## Bacteroides thetaiotaomicron BT_3339 – AcrA/AcrE family multidrug resistance protein [Q8A2G6]

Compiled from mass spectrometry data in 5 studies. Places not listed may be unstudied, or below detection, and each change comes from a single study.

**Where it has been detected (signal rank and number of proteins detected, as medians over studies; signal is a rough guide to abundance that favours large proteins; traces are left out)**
• cultured cells; rank 370 of 1900 (4 studies, 330 to 480)
• cultured cells (Bacteroides thetaiotaomicron with Agathobacter rectalis); rank 490 of 2000 (1 study)

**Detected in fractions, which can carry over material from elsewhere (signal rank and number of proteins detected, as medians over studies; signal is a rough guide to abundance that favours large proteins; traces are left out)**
• cultured cells, membranes; rank 87 of 3200 (1 study)

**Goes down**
• whole cells of Bacteroides thetaiotaomicron VPI-5482 | rokA (glucokinase) deletion vs wild type | 1.6-fold (n=5)